**Bhlhe41 Class E basic helix-loop-helix protein 41, Mus musculus**

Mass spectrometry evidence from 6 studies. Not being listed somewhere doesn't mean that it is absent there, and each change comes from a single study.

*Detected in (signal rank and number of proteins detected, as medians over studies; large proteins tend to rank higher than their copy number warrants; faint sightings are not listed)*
- microglia  #2900 of 6300 (3 studies, 2200 to 3700)
- C2C12 cells  #4800 of 7200 (1 study)

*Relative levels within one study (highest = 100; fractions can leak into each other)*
- microglia 100, BV-2 cells 11

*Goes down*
- macrophages differentiated in culture from mouse Hoxb8 progenitors with M-CSF | poly(I:C) (10 µg/ml, 24 h) vs untrained | 1.6x (n=4)

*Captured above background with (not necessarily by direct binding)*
- streptavidin pull-downs of biotin-tetrazine clicked proteins from mouse DC2.4 dendritic cells | 10 µM sterculic acid vs vehicle, no LPS | 2.9x (n=3)